**LPC 22:6;O**

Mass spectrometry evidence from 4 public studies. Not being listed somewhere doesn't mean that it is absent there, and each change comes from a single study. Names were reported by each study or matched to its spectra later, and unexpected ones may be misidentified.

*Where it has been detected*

• blood plasma (Mus musculus); 2 studies
• blood plasma (Homo sapiens); 1 study
• heart ventricle (Mus musculus); 1 study

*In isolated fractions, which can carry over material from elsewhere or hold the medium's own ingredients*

• kidney cortex, mitochondria (Rattus norvegicus); 1 study

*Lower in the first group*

• dnPI3K transgene (homozygous) vs non-transgenic, females — atria of approximately 20-week-old female FVB/N mice — 1.9× (n=10)
• dilated cardiomyopathy vs non-transgenic, both on standard chow — ventricles of 26-week-old male mice — 2.6× (n=7)
• caPI3K transgene (homozygous) vs non-transgenic, females — ventricles of approximately 20-week-old female FVB/N mice — 2× (n=12)